== ndk (Nucleoside diphosphate kinase), Streptococcus pneumoniae ==

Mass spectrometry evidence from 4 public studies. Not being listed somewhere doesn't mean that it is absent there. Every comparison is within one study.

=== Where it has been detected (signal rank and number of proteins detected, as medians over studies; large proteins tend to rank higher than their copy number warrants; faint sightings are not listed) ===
- cultured cells | rank 400 of 1100 (4 studies, 310 to 550)

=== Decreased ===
- Streptococcus pneumoniae strain BHN100 cultured to exponential phase | in vivo-mimicking metal medium (IVM-CDM) vs standard CDM | 1.7x (n=3)
- Streptococcus pneumoniae strain BHN418 cultured to exponential phase | in vivo-mimicking metal medium (IVM-CDM) vs standard CDM | 1.5x (n=3)